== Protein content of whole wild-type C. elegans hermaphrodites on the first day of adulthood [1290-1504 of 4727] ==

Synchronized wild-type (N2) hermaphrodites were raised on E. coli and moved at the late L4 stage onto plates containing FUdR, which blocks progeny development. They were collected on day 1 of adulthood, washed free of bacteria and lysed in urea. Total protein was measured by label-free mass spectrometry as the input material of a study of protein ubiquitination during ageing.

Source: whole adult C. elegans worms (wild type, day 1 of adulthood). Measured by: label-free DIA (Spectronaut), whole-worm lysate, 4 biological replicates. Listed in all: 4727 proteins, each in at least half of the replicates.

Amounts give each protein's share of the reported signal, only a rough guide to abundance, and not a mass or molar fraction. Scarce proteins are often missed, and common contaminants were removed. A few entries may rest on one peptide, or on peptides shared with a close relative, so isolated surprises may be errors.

Symbol	Description	Abundance (%)	Found in
ctps-1	CTP synthase	0.012	4/4
ZK512.4	Signal recognition particle 9 kDa protein	0.012	4/4
CELE_F52E1.14	ZP domain-containing protein	0.012	4/4
CELE_F32D8.5	Transmembrane protein 70 homolog, mitochondrial	0.012	4/4
C24B9.3	VWFA domain-containing protein	0.012	4/4
C49F5.7	Acyl carrier protein	0.012	4/4
nuo-6	NADH Ubiquinone Oxidoreductase	0.012	4/4
vps-22	Vacuolar-sorting protein SNF8	0.012	4/4
C29F7.3	UMP-CMP kinase 1	0.012	4/4
ced-10	Ras-related protein ced-10	0.012	4/4
asna-1	ATPase asna-1	0.012	4/4
dnc-2	Probable dynactin subunit 2	0.012	4/4
CELE_F55G11.8	CUB-like domain-containing protein	0.012	4/4
npp-25	Transmembrane protein 33 homolog	0.012	4/4
guk-1	GUanylate Kinase	0.012	4/4
sbds-1	Ribosome maturation protein SBDS	0.012	4/4
hach-1	3-hydroxyisobutyryl-CoA hydrolase, mitochondrial	0.012	4/4
uaf-1	Splicing factor U2AF 65 kDa subunit	0.012	4/4
grsp-3	Glycine Rich Secreted Protein	0.012	4/4
rer-1	Protein RER1 homolog	0.012	4/4
B0205.6	cysteine desulfurase	0.012	4/4
scpl-4	Mitochondrial import inner membrane translocase subunit TIM50	0.012	4/4
pud-3	5C820	0.012	4/4
rnr-1	Ribonucleoside-diphosphate reductase large subunit	0.012	4/4
tba-4	Tubulin alpha chain	0.012	4/4
cdd-1	Cytidine deaminase	0.012	4/4
CELE_Y54G11A.2	Coiled-coil domain-containing protein 25	0.012	4/4
CELE_Y94H6A.3	PRP16	0.012	3/4
CELE_T09A12.5	Stress-associated endoplasmic reticulum protein	0.012	4/4
snrp-3	U1 small nuclear ribonucleoprotein C	0.012	4/4
skpo-1	Peroxidase skpo-1	0.012	4/4
bag-1	BAG family molecular chaperone regulator 1	0.012	4/4
mlc-7	Myosin Light Chain	0.012	4/4
fust-1	FUS/TLS RNA binding protein homolog	0.012	4/4
rnp-7	RNP (RRM RNA binding domain) containing	0.012	4/4
copa-1	Coatomer subunit alpha	0.012	4/4
K02F3.2	Probable calcium-binding mitochondrial carrier K02F3.2	0.012	4/4
CELE_F48E8.3	fumarate reductase (NADH)	0.012	4/4
ugt-23	UDP-glucuronosyltransferase	0.012	4/4
msa-1	Microfilaria Surface-Associated protein	0.012	4/4
inx-13	Innexin	0.012	4/4
CELE_F08F8.7	Ribulose-phosphate 3-epimerase	0.012	4/4
skr-3	Skp1-related protein	0.012	4/4
D2023.4	Thialysine N-epsilon-acetyltransferase	0.012	4/4
mrps-28	Mitochondrial Ribosomal Protein, Small	0.012	4/4
CELE_D1086.6	DUF19 domain-containing protein	0.012	4/4
C14C6.2	ShKT domain-containing protein	0.012	4/4
CELE_Y57A10A.26	GST N-terminal domain-containing protein	0.012	4/4
mrpl-45	Large ribosomal subunit protein mL45	0.012	4/4
tbcb-1	Tubulin-specific chaperone B	0.012	4/4
pptr-1	Serine/threonine-protein phosphatase 2A regulatory subunit pptr-1	0.012	4/4
CELE_Y69A2AR.28	PEST proteolytic signal-containing nuclear protein	0.012	4/4
ttr-36	TransThyretin-Related family domain	0.012	4/4
nasp-2	NASP (Human Nuclear Autoantigenic Sperm Protein) homolog	0.012	4/4
szy-2	Suppressor of ZYg-1	0.012	4/4
gsp-1	Serine/threonine-protein phosphatase PP1-alpha	0.011	4/4
C30H7.2	Thioredoxin domain-containing protein	0.011	4/4
ctsa-3.1	Serine carboxypeptidase ctsa-3.1	0.011	4/4
CELE_ZK813.7	Neuropeptide-Like Protein	0.011	4/4
CELE_M57.2	Geranylgeranyl transferase type-2 subunit alpha	0.011	4/4
CELE_F39H2.3	Aminomethyltransferase folate-binding domain-containing protein	0.011	4/4
dhs-30	DeHydrogenases, Short chain	0.011	4/4
CELE_Y47G6A.33	C6 domain-containing protein	0.011	4/4
lam-2	Laminin-like protein lam-2	0.011	4/4
pinn-1	Peptidyl-prolyl cis-trans isomerase	0.011	4/4
C27B7.9	INSulin related	0.011	4/4
CELE_H29C22.1	NTF2-like domain-containing protein	0.011	4/4
ttr-5	Transthyretin-like protein 5	0.011	4/4
F27D4.4	Zinc finger CCCH domain-containing protein 15 homolog	0.011	4/4
dpf-4	Dipeptidyl Peptidase Four (IV) family	0.011	4/4
ZK550.6	Probable phytanoyl-CoA dioxygenase	0.011	4/4
fgt-1	Facilitated glucose transporter protein 1	0.011	4/4
CELE_Y71F9AL.12	Increased recombination centers protein 6	0.011	4/4
cul-4	Cullin-4	0.011	4/4
adsl-1	Adenylosuccinate lyase	0.011	4/4
tpp-2	Tripeptidyl-peptidase 2	0.011	4/4
dhs-25	DeHydrogenases, Short chain	0.011	4/4
nst-1	Guanine nucleotide-binding protein-like 3 homolog	0.011	4/4
gsnl-1	Gelsolin-like protein 1	0.011	4/4
C18H9.6	Uncharacterized protein C18H9.6	0.011	4/4
mrpl-18	Large ribosomal subunit protein uL18m	0.011	4/4
hxk-2	Phosphotransferase	0.011	4/4
rpa-1	Probable replication factor A 73 kDa subunit	0.011	4/4
K07C11.7	UPF0046 protein K07C11.7	0.011	4/4
CELE_F57C2.5	Strictosidine synthase conserved region domain-containing protein	0.011	4/4
tln-1	FERM domain-containing protein	0.011	4/4
unc-112	Protein unc-112	0.011	4/4
cnx-1	Calnexin	0.011	4/4
gst-42	Probable maleylacetoacetate isomerase	0.011	4/4
usp-5	Ubiquitinyl hydrolase 1	0.011	4/4
CELE_R10H10.3	CUB domain-containing protein	0.011	4/4
copd-1	Probable coatomer subunit delta	0.011	4/4
fkb-3	Peptidylprolyl isomerase	0.011	4/4
eif-3.K	Eukaryotic translation initiation factor 3 subunit K	0.011	4/4
tag-273	LIM zinc-binding domain-containing protein	0.011	4/4
rpb-12	RNA Polymerase II (B) subunit	0.011	4/4
CELE_T04A8.6	RRM domain-containing protein	0.011	4/4
imp-2	Intramembrane protease 2	0.011	4/4
mop-25.1	MO25 (MOuse embryo scaffolding Protein) homolog	0.011	4/4
ttr-35	TransThyretin-Related family domain	0.011	4/4
paic-1	Probable multifunctional protein ADE2	0.011	4/4
pfkb-1.1	6-phosphofructo-2-kinase domain-containing protein	0.011	4/4
lpd-8	LiPid Depleted	0.011	4/4
lem-2	LEM protein 2	0.011	4/4
CELE_F54E2.1	CUB_2 domain-containing protein	0.011	4/4
CELE_F42A10.6	MD-2-related lipid-recognition domain-containing protein	0.011	4/4
srpa-72	Signal recognition particle subunit SRP72	0.011	4/4
CELE_F56A11.5	MOSC domain-containing protein	0.011	4/4
C18A3.3	Probable rRNA-processing protein EBP2 homolog	0.011	4/4
clec-50	C-type LECtin	0.011	4/4
arx-6	Probable actin-related protein 2/3 complex subunit 4	0.011	4/4
C16A3.4	C2H2-type domain-containing protein	0.011	4/4
C34B2.8	NADH dehydrogenase [ubiquinone] 1 alpha subcomplex subunit 13	0.011	4/4
vps-32.1	Related to yeast Vacuolar Protein Sorting factor	0.011	4/4
ttr-42	TransThyretin-Related family domain	0.011	4/4
C49F8.3	Domain of unknown function DB domain-containing protein	0.011	4/4
arp-1	Actin-Related Proteins	0.011	4/4
ruvb-2	RuvB-like 2	0.011	4/4
alh-7	ALdehyde deHydrogenase	0.011	4/4
sucg-1	Succinate--CoA ligase [GDP-forming] subunit beta, mitochondrial	0.011	4/4
T03F6.3	Glucosamine-6-phosphate deaminase	0.011	4/4
copb-1	Coatomer subunit beta	0.011	4/4
CELE_F32D8.12	D-lactate dehydrogenase (cytochrome)	0.011	4/4
CELE_Y54E10BR.5	Signal peptidase complex catalytic subunit SEC11	0.011	4/4
comt-3	Catechol-O-MethylTransferase family	0.011	4/4
sqv-4	UDP-glucose 6-dehydrogenase	0.011	4/4
pfd-2	Prefoldin subunit 2	0.011	4/4
cars-1	Cysteinyl Amino-acyl tRNA Synthetase	0.011	4/4
mrps-18C	Large ribosomal subunit protein uL3m	0.011	4/4
C46G7.2	Uncharacterized protein	0.011	4/4
hpo-29	N-alpha-acetyltransferase 16, NatA auxiliary subunit	0.011	4/4
tut-1	Cytoplasmic tRNA 2-thiolation protein 1	0.011	4/4
exos-4.1	Putative exosome complex component RRP41	0.011	4/4
C55A6.4	DeHydrogenases, Short chain	0.011	4/4
ttr-26	TransThyretin-Related family domain	0.011	4/4
maoc-1	MAO-C-like dehydratase domain	0.011	4/4
ent-2	Equilibrative Nucleoside Transporter	0.011	4/4
npp-21	Nuclear Pore complex Protein	0.011	4/4
pyr-1	Multifunctional protein pyr-1	0.011	4/4
ned-8	Ubiquitin-like protein NEDD8	0.011	4/4
dlat-2	DihydroLipoyllysine-residue AcetylTransferase	0.011	4/4
ule-1	Uterine Lumin Expressed/locailized	0.011	4/4
cat-4	GTP cyclohydrolase 1	0.011	4/4
dig-1	Mesocentin	0.011	4/4
F22B5.10	Calcium load-activated calcium channel homolog	0.011	4/4
glrx-3	Glutaredoxin 3	0.011	4/4
CELE_F54D5.12	D-2-hydroxyglutarate dehydrogenase, mitochondrial	0.011	4/4
F56F10.1	Putative serine protease F56F10.1	0.011	4/4
CELE_F46G10.1	BTB domain-containing protein	0.011	4/4
CELE_ZK418.9	K Homology domain-containing protein	0.011	4/4
rpac-40	RNA Polymerase I/III (A/C) shared subunit	0.011	4/4
eftu-2	Elongation Factor TU family	0.011	4/4
Y45F10C.2/C08F11.12	UPF0375 protein Y45F10C.2	0.011	4/4
phat-4	PHAryngeal gland Toxin-related	0.011	4/4
abcf-3	ABC transporter, class F	0.011	4/4
cand-1	Cullin-associated NEDD8-dissociated protein 1	0.011	4/4
gst-39	Glutathione S-Transferase	0.011	4/4
acs-5	Fatty Acid CoA Synthetase family	0.011	4/4
dsc-4	Microsomal triglyceride transfer protein homolog	0.01	4/4
CELE_Y43F8C.7	ER membrane protein complex subunit 10	0.01	4/4
CELE_F38E9.5	Twinfilin	0.01	4/4
lin-53	Probable histone-binding protein lin-53	0.01	4/4
col-160	COLlagen	0.01	4/4
pinn-4	Peptidyl-prolyl cis-trans isomerase	0.01	4/4
CELE_R03H10.1	F-box associated domain-containing protein	0.01	4/4
nra-4	Nicotinic receptor-associated protein 4	0.01	4/4
spcs-2	Signal peptidase complex subunit 2	0.01	4/4
ruvb-1	RuvB-like 1	0.01	4/4
klc-2	Kinesin light chain	0.01	4/4
CELE_R07E4.3	Cytochrome b-c1 complex subunit 8	0.01	4/4
sur-6	Serine/threonine-protein phosphatase 2A regulatory subunit sur-6	0.01	4/4
tdo-2	Tryptophan 2,3-dioxygenase	0.01	4/4
CELE_Y37A1B.5	Methanethiol oxidase	0.01	4/4
pat-2	Integrin alpha pat-2	0.01	4/4
nubp-1	Cytosolic Fe-S cluster assembly factor NUBP1 homolog	0.01	4/4
ccdc-47	CCDC (Human Coiled Coil Domain Containing) homolog	0.01	4/4
nuc-1	Deoxyribonuclease-2	0.01	4/4
tag-147	BTB domain-containing protein	0.01	4/4
sec-10	Exocyst complex component 5	0.01	4/4
ttr-48	TransThyretin-Related family domain	0.01	4/4
CELE_T24C12.3	Carbohydrate kinase PfkB domain-containing protein	0.01	4/4
repo-1	REversed POlarity in early embryos	0.01	4/4
yars-1	Tyrosine--tRNA ligase	0.01	4/4
rpb-6	Probable DNA-directed RNA polymerases I, II, and III subunit RPABC2	0.01	4/4
CELE_Y71H2AR.1	Thioredoxin domain-containing protein 17	0.01	4/4
copb-2	Probable coatomer subunit beta'	0.01	4/4
CELE_F28C6.8	Phosphatidylglycerophosphatase and protein-tyrosine phosphatase 1	0.01	4/4
mct-3	MonoCarboxylate Transporter family	0.01	4/4
egl-4	cGMP-dependent protein kinase egl-4	0.01	4/4
haao-1	3-hydroxyanthranilate 3,4-dioxygenase	0.01	4/4
CELE_K02B7.3	Phage protein	0.01	4/4
hil-4	Histone H1.4	0.01	4/4
mboa-6	Lysophospholipid acyltransferase 5	0.01	4/4
rpn-7	26S proteasome non-ATPase regulatory subunit 6	0.01	4/4
W09H1.5	Enoyl-[acyl-carrier-protein] reductase, mitochondrial	0.01	4/4
ttr-20	TransThyretin-Related family domain	0.01	4/4
C08B11.9	Uncharacterized protein C08B11.9	0.01	4/4
F59B2.3	N-acetylglucosamine-6-phosphate deacetylase	0.01	4/4
F52B11.2	Probable phosphomannomutase	0.01	4/4
sco-1	SCO (Yeast Suppressor of Cytochrome Oxidase deficiency) homolog	0.01	4/4
snr-4	Probable small nuclear ribonucleoprotein Sm D2	0.01	4/4
CELE_K01D12.15	DNA-binding protein	0.01	4/4
haf-6	HAlF transporter (PGP related)	0.01	4/4
unc-95	LIM domain-containing protein unc-95	0.0099	4/4
lsm-8	LSM Sm-like protein	0.0099	4/4
R12E2.11	Orotate phosphoribosyltransferase	0.0099	4/4
C16C10.4	Probable histone deacetylase complex subunit SAP18	0.0099	4/4
CELE_F54F7.3	DUF19 domain-containing protein	0.0099	4/4
CELE_Y48G8AL.5	tRNA (cytosine(34)-C(5))-methyltransferase	0.0099	4/4
bckd-1b	Branched Chain Keto acid Dehydrogenase e1 (E1) subunit	0.0099	4/4
F33H2.3	Acidic leucine-rich nuclear phosphoprotein 32-related protein 1	0.0099	4/4
fmo-2	Flavin-containing monooxygenase	0.0098	4/4
pbrm-1	PolyBRoMo domain containing	0.0098	4/4
mrps-22	Mitochondrial Ribosomal Protein, Small	0.0098	4/4
egl-30	Guanine nucleotide-binding protein subunit alpha	0.0098	4/4